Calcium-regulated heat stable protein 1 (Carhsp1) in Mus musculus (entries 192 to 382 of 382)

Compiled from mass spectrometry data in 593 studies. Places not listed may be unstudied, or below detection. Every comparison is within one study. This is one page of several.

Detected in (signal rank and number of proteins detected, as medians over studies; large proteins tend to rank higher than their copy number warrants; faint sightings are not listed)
* lung neutrophils [#2300 of 4200 (1 study)]
* glomerular endothelial cells [#2200 of 4000 (1 study)]
* posterior presomitic mesoderm [#3000 of 7400 (1 study)]
* retina [#2800 of 5800 (5 studies, 2000 to 3300)]
* BMA3.1A7 cells [#2700 of 5500 (1 study)]
* AML cells [#2700 of 5600 (1 study)]
* CGR8 cells [#2800 of 6000 (1 study)]
* Ba/F3 cells [#2700 of 5300 (2 studies, 2600 to 2800)]
* mixed forebrain culture [#2100 of 3300 (1 study)]
* Hoxb8 progenitor cells [#2600 of 4800 (1 study)]
* BV-2 cells [#3200 of 7100 (2 studies, 2700 to 3600)]
* anterior presomitic mesoderm [#3300 of 7500 (1 study)]
* CD4+ T cells [#3000 of 6100 (5 studies, 1300 to 4500)]
* kidney medullary cells [#2500 of 4200 (1 study)]
* spleen B cells [#2900 of 5300 (1 study)]
* activated B cells [#3500 of 7800 (2 studies, 2600 to 4300)]
* somites [#3400 of 7500 (1 study)]
* fibroblasts [#3100 of 6400 (2 studies, 2200 to 4100)]
* Th2 cells [#3400 of 7100 (1 study)]
* embryo head [#3500 of 7400 (1 study)]
* gastruloids [#2900 of 5000 (1 study)]
* immortalized bone marrow-derived macrophages [#2800 of 4400 (5 studies, 1500 to 4100)]
* pancreatic cancer organoids [#3000 of 5100 (1 study)]
* neural retina [#3100 of 5300 (1 study)]
* macrophages [#3100 of 5500 (2 studies, 2600 to 3600)]
* gastrocnemius muscle [#2700 of 4100 (3 studies, 1700 to 3100)]
* cultured microglia [#3600 of 7000 (1 study)]
* gastric epithelial cells [#2800 of 4400 (1 study)]
* RAW264.7 cells [#3100 of 4900 (3 studies, 1800 to 3200)]
* liver endothelial cells [#2800 of 4100 (1 study)]
* microglia [#3500 of 6300 (5 studies, 3100 to 4200)]
* cortical neurons (Mus musculus with West Nile virus) [#3200 of 4800 (1 study)]
* forebrain excitatory neurons [#3100 of 4700 (1 study)]
* cortical astrocytes [#3800 of 6500 (1 study)]
* blood progenitor cells [#4300 of 8300 (1 study)]
* splenic red pulp macrophages [#3800 of 6400 (1 study)]
* cytotoxic T cells [#3700 of 6000 (3 studies, 2600 to 3800)]
* B cells [#3800 of 6000 (1 study)]
* cardiomyocytes [#3800 of 5800 (2 studies, 3700 to 3900)]
* mini-oocytes [#3900 of 6000 (1 study)]
* LLC cells [#3700 of 5500 (1 study)]
* prefrontal cortex [#4000 of 6200 (3 studies, 3200 to 4000)]
* J774A.1 cells [#4000 of 5900 (1 study)]
* colon epithelium (Mus musculus with Citrobacter rodentium) [#4200 of 6300 (1 study)]
* head [#4000 of 5800 (1 study)]
* tenocytes [#4200 of 6200 (1 study)]
* NSC-34 cells [#4300 of 6300 (1 study)]
* lymph node T cells [#4800 of 7000 (1 study)]
* ML-1 cells [#4800 of 7000 (1 study)]
* IMG microglial cells [#5200 of 8100 (1 study)]
* B16-F10 cells [#5000 of 7400 (1 study)]
* spinal cord macrophages [#5400 of 8400 (1 study)]

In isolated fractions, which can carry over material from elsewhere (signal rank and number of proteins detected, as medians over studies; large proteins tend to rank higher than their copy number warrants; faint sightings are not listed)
* blood serum, VLDL [#110 of 960 (1 study)]
* blood serum, LDL [#95 of 400 (1 study)]
* lung, nuclear extract [#790 of 7400 (1 study)]
* liver, extracellular matrix [#500 of 2800 (1 study)]
* blood plasma, extracellular vesicles [#420 of 1500 (1 study)]
* liver, nuclear extract [#880 of 6500 (1 study)]
* C2C12 cells, cytoplasm [#930 of 6900 (1 study)]
* bone marrow neutrophils, neutrophil extracellular traps [#770 of 4600 (1 study)]
* lung, soluble fraction [#560 of 1900 (1 study)]
* kidney, nuclear extract [#1200 of 7200 (1 study)]
* hippocampus, cytosol [#1200 of 7800 (1 study)]
* small intestinal epithelial cells, cytosol [#1000 of 4900 (1 study)]
* frontal cortex, synaptosomes [#810 of 3000 (1 study)]
* bone marrow neutrophils, neutrophil extracellular traps (Mus musculus with SFTS virus) [#960 of 4200 (1 study)]
* stem cells, chromatin [#1000 of 4300 (1 study)]
* brain and spinal cord, myelin [#1100 of 4400 (1 study)]
* bone marrow, cytoplasm [#1500 of 8000 (1 study)]
* mesothelial cells, cytosol [#1100 of 4200 (1 study)]
* liver, cytoplasm [#1400 of 6600 (1 study)]
* cerebral cortex, cytosol [#1600 of 8200 (1 study)]
* brain endothelial cells, extracellular vesicles [#1500 of 4900 (1 study)]
* gonadal white adipocytes, culture medium [#1700 of 6900 (1 study)]
* hippocampus, synaptosomes [#2200 of 8100 (1 study)]
* cerebral cortex, synaptosomes [#2100 of 8100 (1 study)]

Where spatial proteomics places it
* actin-binding proteins [cortical neurons]
* cytoplasm [liver]

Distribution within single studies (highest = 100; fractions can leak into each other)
* metaphase II oocytes 100, germinal vesicle oocytes 86, 1-cell embryo 85, 2-cell embryo 73, down to blastocyst 16
* right atrium 100, left atrium 70, left ventricle 35, right ventricle 28
* lung 100, thymus 48, spleen 42
* late 2-cell embryo 100, 4-cell embryo 95, late 1-cell embryo 86, MII oocytes 80, down to blastocyst 27
* cerebellum 100, hippocampus 76, cerebral cortex 47
* liver 100, brain 58, kidney 57
* gonadal adipose tissue 100, subcutaneous white adipose tissue 93, liver 67, large intestine 66, down to skeletal muscle 22
* dorsal spinal cord 100, sciatic nerve 67, dorsal root ganglion 66, paw skin 44
* fractions of neural stem cells: cytosol 100, whole 27, nucleus 5
* fractions of 4T1 cells: small extracellular vesicles 100, large extracellular vesicles 76, blebbisomes 45, 2800 g pellet 38, down to motile vesicles 16

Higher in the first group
* primary B cells from mouse lymph nodes | activated vs naive | 1.5× (n=3)
* B cells purified from lymph nodes of adult C57BL/6 mice | anti-CD40 + IL-4 (40 h) vs naive | 1.5× (n=3)
* B cells purified from lymph nodes of adult C57BL/6 mice | anti-IgM (40 h) vs naive | 1.6× (n=3)
* B cells purified from lymph nodes of adult C57BL/6 mice | anti-IgM + anti-CD40 + IL-4 (40 h) vs naive | 2× (n=3)
* B cells purified from lymph nodes of adult C57BL/6 mice | anti-IgM + IL-4 (40 h) vs naive | 2× (n=3)
* CD8+ T cells from wild-type mice | CD3/CD28 stimulation for 48 h vs not stimulated, Foxk1 knockout | 2× (n=4)
* cultured mouse cells with mutant ZNG1 vs cultured mouse cells with wild-type ZNG1 | ZNG1 mutant vs wild type, both with Beng50 | 1.7× (n=4)
* mouse embryonic fibroblasts and early iPSC colonies during reprogramming with Yamanaka factors | day 3 vs day 0 of reprogramming, CYLD-deficient | 2.5× (n=3)
* epiblast-like cells differentiated for 48 h from mouse J1 embryonic stem cells vs naive mouse J1 embryonic stem cells cultured in 2i/LIF | epiblast-like cells (48 h differentiation) vs naive embryonic stem cells, both wild type | 1.5× (n=3)
* mouse embryonic stem cell-derived gastruloids | 48 h vs 0 h | 1.9× (n=3)
* mouse embryonic stem cell-derived gastruloids | 72 h vs 0 h | 2.2× (n=3)
* mouse embryonic stem cell-derived gastruloids | 96 h vs 0 h | 2.3× (n=3)
* mouse embryonic stem cell-derived gastruloids | 120 h vs 0 h | 2.3× (n=3)
* neutrophils differentiated from mouse Hoxb8 cells for 4 days vs mouse Hoxb8 cell-derived progenitors, before differentiation | day 4 neutrophils vs day 0 progenitors, control cells | 5.6× (n=3)
* immortalized adult-derived mouse microglial (IMG) cells | LPS (24 h) vs untreated, in Kdm5b knockout cells | 1.8× (n=3)
* inguinal white adipose tissue of adult male C57BL/6J mice | high-fat diet-induced obesity vs chow-fed control | 2× (n=5)
* kidney of adult mice | unilateral ureteral obstruction vs sham operation | 2.2× (n=5)
* kidney of adult male C57BL/6 mice | sepsis-associated acute kidney injury vs sepsis without kidney injury, both 24 h after LPS | 1.6× (n=6)
* left ventricle of adult mice | chronic hypoxia added to high-fat diet and L-NAME vs high-fat diet and L-NAME alone | 1.6× (n=5)
* whole lenses of postnatal day 1 C57BL/6J mice vs whole lenses of embryonic day 15.5 C57BL/6J mice | postnatal day 1 vs embryonic day 15.5, wild type | 1.6× (n=3)
* Lin-negative leukemia stem cells sorted from spleens of leukemic mice | Slc6a6 (TauT) knockout vs wild type | 1.5× (n=5)
* mouse macrophages in culture | Neisseria OMVs (50 µg/mL, 24 h) vs PBS | 2.3× (n=3)
* macrophages differentiated in culture from mouse Hoxb8 progenitors with M-CSF | LPS (100 ng/ml, 24 h) vs untrained | 1.7× (n=4)
* macrophages differentiated in culture from mouse Hoxb8 progenitors with M-CSF | poly(I:C) (10 µg/ml, 24 h) vs untrained | 1.9× (n=4)
* cultured primary mouse mast cells | IgE and IL-4 vs untreated | 1.6× (n=4)
* cultured primary mouse mast cells | IL-4 and IL-33 vs untreated | 1.5× (n=4)
* mouse MBEC4 brain microvascular endothelial cells | low arginine vs normal arginine medium, both with GCN2iB | 1.7× (n=3)
* mouse NIH-3T3 fibroblasts | valinomycin vs vehicle | 1.8× (n=3)
* oocytes isolated from mouse ovaries | postnatal day 5 vs day 2 | 7.6× (n=6)
* oocytes isolated from mouse ovaries | postnatal day 10 vs day 5 | 1.5× (n=6)
* oocytes isolated from mouse ovaries | postnatal day 15 vs day 10 | 2.3× (n=6)
* mouse RAW264.7 macrophage cells | heat stress vs control | 2.1× (n=3)
* mouse RAW264.7 macrophage cell line | IFN-γ and LPS (24 h) vs untreated | 4.1× (n=3, technical repeats)
* RAW264.7-Dox-Cas9 mouse macrophage cells with Cas9 induced by doxycycline | LPS vs untreated, in ROSA control knockout cells | 1.6× (n=3)
* right ventricle of adult mice | high-fat diet, L-NAME and chronic hypoxia vs standard chow diet | 1.7× (n=4)
* right ventricle of adult mice | chronic hypoxia vs standard chow diet (normoxia) | 1.8× (n=4)
* sorted male germ cells from mouse testis | round spermatids vs late diplotene spermatocytes | 2.6× (n=3)
* sorted male germ cells from mouse testis | early diplotene vs late pachytene spermatocytes | 2.8× (n=3)
* subcutaneous white adipose tissue of adult male C57BL/6 mice | high-fat diet vs control diet | 1.7× (n=6)
* subcutaneous white adipose tissue of adult male C57BL/6 mice | high-fat diet in low responders vs control diet | 1.7× (n=5)
* subcutaneous white adipose tissue of male C57BL/6J mice | cold (5 °C) vs thermoneutral (30 °C), 3 weeks | 1.6× (n=5)

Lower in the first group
* splenic B cells from Cd23-cre mice activated for 24 h on CD40L-expressing feeder cells with IL-4 | Eif4a1 knockout vs wild type | 2.7× (n=3)
* blastocysts from C57BL/6J female x PWK/PhJ male mice, cultured in vitro from 8-cell embryos vs full-grown oocytes of C57BL/6J female mice | blastocyst vs full-grown oocyte | 5.2× (n=2)
* FACS-sorted blood progenitor cells from mice | GATA-2 -77 enhancer mutant vs wild type | 1.7× (n=3)
* sorted CD45-intermediate B220-intermediate IgM-negative pro- and pre-B cell precursors from bone marrow of mice | leukemia with heterozygous mutant IL7R vs control pro/pre-B cells | 1.5× (n=3)
* C2C12 mouse myoblast cells | Zbed6 knockout vs wild type | 1.8×
* mouse CD8 T cells activated and expanded in culture for 8 days | SGC-0946 vs DMSO | 1.6× (n=4)
* EpCAM+ colonic epithelial cells sorted from distal colon of C57BL/6 mice | wild-type C. rodentium-attached cells (6 dpi) vs uninfected | 2× (n=3)
* EpCAM+ colonic epithelial cells sorted from distal colon of C57BL/6 mice | CRM12 C. rodentium-attached cells (6 dpi) vs uninfected | 2.4× (n=3)
* mouse E14Tg2a embryonic stem cells | serum/LIF steady state vs 2iL ground state | quantified only in 2iL ground state (n=3)
* mouse E14Tg2a embryonic stem cells | 2iL to serum/LIF for 1 day vs 2iL | quantified only in 2iL ground state (n=3)
* mouse E14Tg2a embryonic stem cells | 2iL to serum/LIF for 3 days vs 2iL | quantified only in 2iL ground state (n=3)
* mouse E14Tg2a embryonic stem cells | CHIR99021 only (PD0325901 withdrawn) for 3 days vs 2iL | quantified only in 2iL control (n=3)
* epididymal visceral white adipose tissue of mice | 8 weeks high-fat diet vs 8 weeks regular chow | 1.6× (n=5)
* epididymal visceral white adipose tissue of mice | 4 weeks high-fat diet then 4 weeks chow vs 8 weeks regular chow | 1.8× (n=5)
* medium conditioned for 24 h by gonadal white adipose tissue adipocytes from high-fat-diet-fed mice | medium from Atg7 knockout adipocytes vs medium from wild type adipocytes, both on high-fat diet | 1.7× (n=4)
* hippocampus of 10-week-old male mice | CMTR1 conditional knockout (Emx1-Cre) vs wild type | 1.5× (n=4)
* mouse HL-1 cardiomyocyte cells | hypoxia (10% O2) 48 h vs normoxia | 1.7× (n=3)
* whole lenses of postnatal day 1 C57BL/6J mice | K6W-Ub transgenic vs wild type, at postnatal day 1 | 1.3× (n=3)
* liver of C57BL/6N-background mice | Apc/Smad4 intestinal cancer cachexia vs wild-type littermates, females | 1.3× (n=2)
* liver of C57BL/6N-background mice | Apc/Smad4 intestinal cancer cachexia vs wild-type littermates, males | 1.5× (n=2)
* liver of BALB/c nude mice | SEKI melanoma xenograft cachexia vs tumour-free controls, males | 1.4× (n=2)
* liver of mice | HPRT1 DsiRNA lipid nanoparticles vs no lipid nanoparticles, wild type | 2× (n=3)
* liver of mice | Suox knockout vs wild type | 1.6× (n=5)
* oocyte-like cells (mini-oocytes) induced in culture from mouse embryonic stem cells vs fully grown oocytes collected from ovaries of mice | 4F mini-oocytes (day 21) vs in vivo fully grown oocytes | 4.7× (n=3)
* oocyte-like cells (mini-oocytes) induced in culture from mouse embryonic stem cells vs fully grown oocytes collected from ovaries of mice | 8F mini-oocytes (day 21) vs in vivo fully grown oocytes | 4.9× (n=3)
* mouse NIH/3T3 fibroblasts | cycloheximide vs control | 2.6× (n=4)
* primary hepatocytes isolated from liver of adult male C57BL/6NTac mice and 2D-cultured vs liver of adult male C57BL/6NTac mice | 24 h 2D culture of primary hepatocytes vs whole liver | 3.3× (n=8)
* sorted male germ cells from mouse testis | early pachytene vs zygotene spermatocytes | 1.5× (n=3)
* testes of adult mice | Mov10l1 conditional knockout vs littermate control | 1.8× (n=5)

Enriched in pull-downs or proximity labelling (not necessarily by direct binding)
* streptavidin pull-downs of biotinylated proteins from mouse cortical neurons | PSD95 turboID vs cytosolic turboID | quantified only in PSD95 turboID (n=2)
* biotin-phenol proximity-labeled streptavidin pull-downs from AAV-infected primary mouse cortical neurons | APEX2-CDK3 proximity labeling vs control AAV | 8.3× (n=3)
* EU-RNA click-chemistry pull-downs from mouse embryonic stem cells | EU-labelled vs no-EU control, 6 h of NANOG degradation | quantified only in EU 6 h (n=3)

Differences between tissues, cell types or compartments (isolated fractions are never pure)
* extracellular vesicles from mouse 4T1 breast cancer cells | MoVes vs small EVs | 5.5× lower (n=3)
* extracellular vesicles from mouse 4T1 breast cancer cells | MoVes vs large EVs | 5.3× lower (n=3)
* Mus musculus | brain capillary fraction vs whole brain lysate | 6.9× lower (n=4)
* Mus musculus | isolated brain endothelial cells vs full brain tissue | 1.6× lower (n=4)
* Mus musculus | secretory progenitors and deep crypt secretory cells vs stem cells | 1.7× higher (n=3)
* Mus musculus | cTECs vs mTECs | 1.4× higher (n=3)
* Mus musculus nuclear extract | kidney vs liver, ZT10 | 4.4× lower (n=3)
* heart tissue of mice | left atrium vs left ventricle | 1.9× higher (n=3)
* Mus musculus | liver vs brain | 1.7× higher (n=2)
* Mus musculus | lung vs kidney | quantified only in lung (n=3)
* Mus musculus nuclear extract | lung vs liver, ZT7 | 2.2× higher (n=3)
* mouse neural stem cells | nucleus vs cytosol | 19× lower (n=4)
* Mus musculus | pDC vs cDC2 | 6.6× higher (n=4)
* Mus musculus | podocytes vs endothelial cells | 3.5× lower (n=5)
* heart tissue of mice | right atrium vs right ventricle | 3.1× higher (n=3)

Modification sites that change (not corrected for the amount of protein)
* S31 phosphorylation (Q9CR86): hearts of 15-week-old male FVB mice | ErbB2 knock-in with ERRα knockout vs wild type | 1.5× higher (n=5)
* S31 and/or S33 phosphorylation (Q9CR86): mouse 3T3-L1 adipocytes differentiated in culture | chronic insulin vs untreated, both insulin-stimulated | 1.6× higher (n=4)
* S31 and/or S33 phosphorylation (Q9CR86): mouse 3T3-L1 adipocytes differentiated in culture | dexamethasone vs untreated, both insulin-stimulated | 1.5× lower (n=4)
* S33 phosphorylation (Q9CR86): mouse Ba/F3 pro-B cells expressing JAK2 | EPO vs untreated, wild-type JAK2 | 1.5× lower (n=4)
* S42 phosphorylation (Q9CR86): mouse 3T3-L1 adipocytes differentiated in culture | dexamethasone vs untreated, both unstimulated | 1.6× lower (n=4)
* S42 phosphorylation (Q9CR86): mouse Ba/F3 pro-B cells expressing JAK2 | JAK2 V617F vs wild-type JAK2, both untreated | 2.1× lower (n=4)
* S42 phosphorylation (Q9CR86): liver of mice | high-fat diet (vehicle) vs chow diet, both with insulin challenge | 1.7× higher (n=7)
* S53 phosphorylation (Q9CR86): 3T3-L1 adipocytes differentiated in culture from fibroblasts | insulin stimulation vs no insulin, both untreated | 2.1× higher (n=4)
* S53 phosphorylation (Q9CR86): mouse 3T3-L1 adipocytes differentiated in culture | insulin (100 nM, 10 min) vs no insulin, in control cells | 2.2× higher (n=6)
* S53 phosphorylation (Q9CR86): mouse 3T3-L1 adipocytes differentiated in culture | insulin (100 nM, 10 min) vs no insulin, in dexamethasone-treated cells | 2× higher (n=4)
* S53 phosphorylation (Q9CR86): mouse 3T3-L1 adipocytes differentiated in culture | insulin (100 nM, 10 min) vs no insulin, in TNF-treated cells | 2.6× higher (n=4)
* S53 phosphorylation (Q9CR86): mouse 3T3-L1 adipocytes differentiated in culture | insulin (100 nM, 10 min) vs no insulin, in MPQ-treated cells | 3× higher (n=4)
* S53 phosphorylation (Q9CR86): mouse 3T3-L1 adipocytes differentiated in culture | insulin (100 nM, 10 min) vs no insulin, in antimycin A-treated cells | 2.3× higher (n=4)
* S53 phosphorylation (Q9CR86): ULK1/ULK2 double knockout mouse embryonic fibroblasts | HBSS starvation (1 h) vs fed DMEM, in ULK1-re-expressing cells | 3× lower (n=5)
* S53 phosphorylation (Q9CR86): mouse NMuMG mammary epithelial cells stably expressing the indicated construct | Fgfr2 lacking exon 18 overexpression vs GFP | 1.5× higher (n=4)